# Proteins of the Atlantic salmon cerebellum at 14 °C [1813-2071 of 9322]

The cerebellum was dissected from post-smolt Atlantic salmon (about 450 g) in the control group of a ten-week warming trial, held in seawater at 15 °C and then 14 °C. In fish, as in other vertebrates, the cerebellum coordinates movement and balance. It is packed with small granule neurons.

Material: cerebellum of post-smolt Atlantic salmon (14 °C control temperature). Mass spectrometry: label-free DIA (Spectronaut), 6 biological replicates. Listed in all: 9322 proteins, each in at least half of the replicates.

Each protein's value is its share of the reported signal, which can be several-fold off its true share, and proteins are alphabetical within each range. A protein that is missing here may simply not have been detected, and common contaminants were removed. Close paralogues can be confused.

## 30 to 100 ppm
gene name,description
5NT1A,Cytosolic 5-nucleotidase 1A
ACBD7,Acyl-CoA-binding domain-containing protein 7
actb,"Actin, cytoplasmic 1"
alg6,"Alpha-1,3-glucosyltransferase"
ANXA1,Annexin
arhgef1,Rho guanine nucleotide exchange factor 1 isoform X1
armt1,Sugar phosphate phosphatase
atox1,Copper transport protein ATOX1 isoform X1
ATP5J,"ATP synthase-coupling factor 6, mitochondrial"
atp9b,Phospholipid-transporting ATPase
bag6,BCL2-associated athanogene 6
blmh,Bleomycin hydrolase
canx,Calnexin isoform X1
casp3,Caspase 3B
CF125,Ubiquinol-cytochrome-c reductase complex assembly factor 2
creb1,Cyclic AMP-responsive element-binding protein 1 isoform X1
CRIP2,Cysteine-rich protein 2
CRYL1,Lambda-crystallin
ddx46,RNA helicase
DYLT3,Dynein light chain Tctex-type 3
EIF3K,Eukaryotic translation initiation factor 3 subunit K
eml4,Echinoderm microtubule-associated protein-like 4 isoform X1
FAHD1,Fumarylacetoacetate hydrolase domain-containing protein 1
FKB10,peptidylprolyl isomerase
flnb,Filamin-B
gbe1,"1,4-alpha-glucan-branching enzyme"
GLYG,Glycogenin-1
gng4,Guanine nucleotide-binding protein subunit gamma
hnrnpu,Heterogeneous nuclear ribonucleoprotein U isoform X1
HPBP1,Hsp70-binding protein 1
HPCL1,Hippocalcin-like protein 1
ILF2,Interleukin enhancer-binding factor 2 homolog
ISCU,"Iron-sulfur cluster assembly enzyme ISCU, mitochondrial"
k0090,ER membrane protein complex subunit 1
kcnab2,Voltage-gated potassium channel subunit beta-1
kif1bp,KIF-binding protein
LOC100136385,Hyperosmotic glycine rich protein
LOC100196671,phosphopyruvate hydratase
LOC100380723,Exportin-1
LOC100380749,Hypoxia up-regulated protein 1
LOC106560579,"Retinal rod rhodopsin-sensitive cGMP 3',5'-cyclic phosphodiesterase subunit delta"
LOC106560852,Copine-2-like
LOC106561176,Retinol dehydrogenase 12-like
LOC106561223,Protein piccolo-like
LOC106561396,"Cytochrome b-c1 complex subunit Rieske, mitochondrial"
LOC106561933,MAP kinase-activating death domain protein
LOC106562356,Importin-7-like
LOC106562620,CREB-regulated transcription coactivator 3-like isoform X1
LOC106562830,SWI/SNF-related matrix-associated actin-dependent regulator of chromatin subfamily B member 1
LOC106563047,Homer protein homolog 1-like isoform X1
LOC106563087,"Short-chain specific acyl-CoA dehydrogenase, mitochondrial-like isoform X1"
LOC106563272,Regulator of G-protein signaling 3-like isoform X1
LOC106564348,Tether containing UBX domain for GLUT4-like
LOC106564530,Interleukin enhancer-binding factor 3-like isoform X1
LOC106564871,Cytoplasmic phosphatidylinositol transfer protein 1-like isoform X1
LOC106564944,Secernin-2-like isoform X1
LOC106565229,"Keratin, type I cytoskeletal 18-like"
LOC106565451,Phosphatidylinositol 5-phosphate 4-kinase type-2 gamma-like
LOC106565677,Methylosome protein 50-like
LOC106567312,IQ motif and SEC7 domain-containing protein 2-like
LOC106567443,Transcription elongation regulator 1-like isoform X1
LOC106567667,Protein phosphatase 1E-like
LOC106567994,Dehydrogenase/reductase SDR family member 11
LOC106568375,G protein-coupled receptor kinase
LOC106568504,Cell cycle and apoptosis regulator protein 2-like
LOC106569120,"Arf-GAP with GTPase, ANK repeat and PH domain-containing protein 3-like"
LOC106569367,Heterogeneous nuclear ribonucleoprotein C-like isoform X1
LOC106569552,Cold-inducible RNA-binding protein B-like isoform X1
LOC106569686,Neurocan core protein-like
LOC106570028,60S ribosomal protein L11
LOC106570068,Carnitine O-acetyltransferase-like
LOC106570123,Chromosomal protein D1-like
LOC106570475,Protein argonaute-2
LOC106570608,Small nuclear ribonucleoprotein Sm D1
LOC106570720,Regulating synaptic membrane exocytosis protein 3-like
LOC106571155,Prolyl endopeptidase
LOC106571317,Tyrosine-protein kinase
LOC106571574,Actin-related protein 10-like
LOC106571596,Saccharopine dehydrogenase-like oxidoreductase
LOC106571633,"3'(2'),5'-bisphosphate nucleotidase 1-like"
LOC106571649,Syntaxin-binding protein 6-like isoform X1
LOC106571947,Glucose-6-phosphate 1-dehydrogenase
LOC106572064,Protein 4.1-like isoform X1
LOC106572732,Sodium channel protein
LOC106572832,Phosphoinositide phospholipase C
LOC106573440,Glycine cleavage system H protein
LOC106573861,Serine/arginine-rich splicing factor 11-like
LOC106574421,Gamma-aminobutyric acid receptor subunit beta-3-like isoform X1
LOC106575442,Glycogenin-1-like isoform X1
LOC106575574,Calcipressin-1-like isoform X1
LOC106576265,DNA helicase
LOC106576486,Protein arginine N-methyltransferase 8-B-like
LOC106576896,Eukaryotic translation initiation factor 3 subunit L
LOC106577286,Cytohesin-2 isoform X1
LOC106577393,Protein transport protein Sec31A-like isoform X1
LOC106577550,DNA-directed RNA polymerase subunit
LOC106577556,Eukaryotic translation initiation factor 5A
LOC106578150,Acidic leucine-rich nuclear phosphoprotein 32 family member
LOC106578264,3-phosphoinositide-dependent protein kinase 1
LOC106578374,TRAF2 and NCK-interacting protein kinase-like isoform X1
LOC106578529,WD repeat-containing protein 37-like
LOC106579107,Phosphoinositide phospholipase C
LOC106579239,SH3 and multiple ankyrin repeat domains protein 1-like isoform X1
LOC106579570,Regulating synaptic membrane exocytosis protein 2-like isoform X1
LOC106579830,non-specific serine/threonine protein kinase
LOC106580346,S-adenosylmethionine synthase
LOC106580654,AP-2 complex subunit mu-B-like isoform X1
LOC106580758,A-kinase anchor protein 12-like
LOC106580927,Succinate dehydrogenase [ubiquinone] cytochrome b small subunit
LOC106581064,Chondroitin sulfate proteoglycan 5-like isoform X1
LOC106581536,"1,4-alpha-glucan-branching enzyme-like"
LOC106581595,Haptoglobin-like
LOC106581902,"ATP synthase-coupling factor 6, mitochondrial"
LOC106581904,"NADH dehydrogenase [ubiquinone] flavoprotein 3, mitochondrial"
LOC106582249,Plastin-2
LOC106582302,Ras-related protein Ral-B-like
LOC106582463,Interferon-inducible double-stranded RNA-dependent protein kinase activator A homolog
LOC106582661,Poly(RC)-binding protein 2-like isoform X1
LOC106582765,GDH/6PGL endoplasmic bifunctional protein-like
LOC106583463,NCK-interacting protein with SH3 domain-like isoform X1
LOC106583688,Vesicle-associated membrane protein-associated protein B-like
LOC106583719,DNA replication licensing factor MCM2
LOC106584354,non-specific serine/threonine protein kinase
LOC106584498,Transporter
LOC106585483,Translational activator GCN1-like
LOC106585520,Nuclear receptor corepressor 2-like
LOC106585601,AP2-associated protein kinase 1-like isoform X1
LOC106585705,26S proteasome non-ATPase regulatory subunit 12-like
LOC106586030,Guanine nucleotide-binding protein G(I)/G(S)/G(O) subunit gamma-13-like isoform X1
LOC106586165,Pre-mRNA-processing factor 40 homolog A-like isoform X1
LOC106586208,Peptidyl-prolyl cis-trans isomerase G-like
LOC106586263,"FERM, RhoGEF and pleckstrin domain-containing protein 1-like isoform X1"
LOC106586326,Dynein light intermediate chain
LOC106586718,Importin subunit alpha
LOC106586831,Diacylglycerol kinase
LOC106586971,Bromodomain-containing protein 3-like isoform X1
LOC106587181,Copine-7-like isoform X1
LOC106587182,60S ribosomal protein L13
LOC106587249,"Methylmalonyl-CoA epimerase, mitochondrial-like isoform X1"
LOC106587331,AP-1 complex subunit gamma
LOC106587622,F-box only protein 22-like
LOC106588338,Proteasome subunit beta
LOC106588439,"Solute carrier family 2, facilitated glucose transporter member 1-like isoform X1"
LOC106588790,Cytosolic purine 5'-nucleotidase-like isoform X1
LOC106589661,PiggyBac transposable element-derived protein 5-like
LOC106589763,Aspartate aminotransferase
LOC106590090,Neuritin
LOC106591829,Gamma-aminobutyric acid receptor subunit beta-2-like isoform X1
LOC106592647,"Enoyl-CoA delta isomerase 1, mitochondrial-like"
LOC106592928,Protein tweety homolog
LOC106593115,Fascin-like
LOC106593600,Poly(A)-specific ribonuclease PARN
LOC106593976,Leucine-rich repeat extensin-like protein 1
LOC106594165,Vimentin A1-like
LOC106594438,MAGUK p55 subfamily member 6-like
LOC106594695,Glycerol-3-phosphate dehydrogenase
LOC106594726,Coronin-7-like
LOC106595881,Tetraspanin
LOC106596129,Collagen alpha-2(VI) chain-like
LOC106598722,Protein phosphatase 1A isoform X1
LOC106599117,Glycogen debranching enzyme
LOC106599136,Polypyrimidine tract-binding protein 2-like isoform X1
LOC106599307,Catenin delta-2-like isoform X1
LOC106599488,Pitrilysin metalloproteinase 1
LOC106600278,Apoptotic chromatin condensation inducer in the nucleus-like
LOC106600424,alanine transaminase
LOC106600852,Collagen alpha-1(I) chain-like
LOC106601115,Pinin
LOC106601547,Nucleobindin-1-like
LOC106601562,Eukaryotic translation initiation factor 3 subunit D
LOC106601793,Protein Njmu-R1-like isoform X1
LOC106601798,Neuronal-specific septin-3-like isoform X3
LOC106602086,Ankyrin-2-like
LOC106602109,Huntingtin-like
LOC106602321,Ras GTPase-activating protein-binding protein 2-like isoform X2
LOC106602331,Acidic leucine-rich nuclear phosphoprotein 32 family member
LOC106602362,Serine/threonine-protein kinase DCLK2-like
LOC106602545,Oxysterol-binding protein
LOC106603362,Platelet-activating factor acetylhydrolase IB subunit beta-like
LOC106603458,AP complex subunit beta
LOC106604030,Serine/threonine-protein kinase DCLK1-like
LOC106604099,DNA helicase
LOC106604382,Pre-mRNA-processing factor 39-like isoform X1
LOC106604545,LIM and calponin homology domains-containing protein 1-like isoform X1
LOC106604630,Complexin-1-like
LOC106604881,Protocadherin alpha-C2-like isoform X1
LOC106605058,ER membrane protein complex subunit 2
LOC106605312,Nestin-like isoform X1
LOC106605645,"Aldehyde dehydrogenase, mitochondrial-like"
LOC106606358,BTB/POZ domain-containing protein 17-like isoform X1
LOC106606500,heme oxygenase (biliverdin-producing)
LOC106607314,Contactin-associated protein 1-like
LOC106607442,Adenylosuccinate lyase
LOC106607654,Uridine diphosphate glucose pyrophosphatase-like
LOC106607700,Heterogeneous nuclear ribonucleoprotein Q-like isoform X2
LOC106608850,Apoptotic chromatin condensation inducer in the nucleus-like isoform X1
LOC106608994,Phosphofurin acidic cluster sorting protein 1-like isoform X1
LOC106609239,Aldose reductase-like
LOC106609255,Synapsin-3-like
LOC106609419,Protein phosphatase 1 regulatory subunit
LOC106611412,Bifunctional epoxide hydrolase 2-like isoform X1
LOC106611423,Mitochondrial proton/calcium exchanger protein
LOC106612112,Serine/threonine-protein phosphatase
LOC106612540,Alpha-2-macroglobulin-like isoform X1
LOC106612642,Limbic system-associated membrane protein-like isoform X1
LOC106612729,FXYD domain-containing ion transport regulator
LOC106612814,Flotillin
LOC106612881,non-specific serine/threonine protein kinase
LOC106612894,Neurobeachin-like isoform X1
LOC106613347,ryanodine receptor 1-like
MAON,Malic enzyme
mapre2,Microtubule-associated protein RP/EB family member 2 isoform X1
mare1,Microtubule-associated protein RP/EB family member 1 isoform X1
mcp,Membrane cofactor protein isoform X1
MDHC,Malate dehydrogenase
mtx3,Metaxin
NDUA9,"NADH dehydrogenase 1 alpha subcomplex subunit 9, mitochondrial"
NDUB7,NADH dehydrogenase [ubiquinone] 1 beta subcomplex subunit 7
nfyc,Nuclear transcription factor Y subunit gamma isoform X1
nrxn3,Neurexin 3 isoform X1
NUDT5,ADP-sugar pyrophosphatase
OTUB1,Ubiquitin thioesterase
P5CS,Delta-1-pyrroline-5-carboxylate synthase
pdk1,Protein-serine/threonine kinase
pdpr,"Pyruvate dehydrogenase phosphatase regulatory subunit, mitochondrial"
PECR,Peroxisomal trans-2-enoyl-CoA reductase
pfkfb2,"6-phosphofructo-2-kinase/fructose-2, 6-bisphosphatase 2 isoform X1"
pgrmc2,Membrane-associated progesterone receptor component 2
PHS,4a-hydroxytetrahydrobiopterin dehydratase
PLAP,Phospholipase A-2-activating protein
plec,Plectin isoform X1
prkce,Protein kinase C
psmd6,26S proteasome non-ATPase regulatory subunit 6
RAB7A,Ras-related protein Rab-7a
RL36,60S ribosomal protein L36
RLA2,60S acidic ribosomal protein P2
rltpr,Leucine-rich repeat-containing protein 16C
rnmt,mRNA cap guanine-N7 methyltransferase
RPB7,DNA-directed RNA polymerase subunit
rpl5a,60S ribosomal protein L5
RS19,40S ribosomal protein S19
RS4,40S ribosomal protein S4
rufy2,RUN and FYVE domain-containing protein 2 isoform X1
rufy3,Protein RUFY3 isoform X1
SC6A6,Transporter
sgip1,SH3-containing GRB2-like protein 3-interacting protein 1 isoform X1
sh3bgrl,SH3 domain-binding glutamic acid-rich-like protein
sh3gl1,Endophilin-A2 isoform X1
SORCN,Sorcin
srsf7,Serine/arginine-rich splicing factor 7 isoform X1
ssr1,Translocon-associated protein subunit alpha
STML2,Stomatin-like protein 2
synm,Synemin
TOM40,Mitochondrial import receptor subunit TOM40 homolog
tpd52l1,Tumor protein D53 isoform X1
ube2k,E2 ubiquitin-conjugating enzyme
ufm1,Ubiquitin-fold modifier 1
wasf1,Wiskott-Aldrich syndrome protein family member
wdr11,WD repeat-containing protein 11 isoform X1